Probable short-chain dehydrogenase (PA4162), Pseudomonas aeruginosa

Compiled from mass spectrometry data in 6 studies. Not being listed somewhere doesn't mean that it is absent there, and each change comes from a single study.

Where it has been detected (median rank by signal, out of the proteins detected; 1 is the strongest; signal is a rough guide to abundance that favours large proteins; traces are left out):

• cultured cells (Pseudomonas aeruginosa with Pseudomonas phage WCHPA-P1): #1200 of 3400 (1 study)
• cultured cells: #1500 of 3000 (4 studies, 990 to 2200)

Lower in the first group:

• carbenicillin (4 h) vs untreated 4 h control — Pseudomonas aeruginosa clinical isolate LESB58 grown in cation-adjusted Mueller-Hinton broth — 1.6-fold (n=4)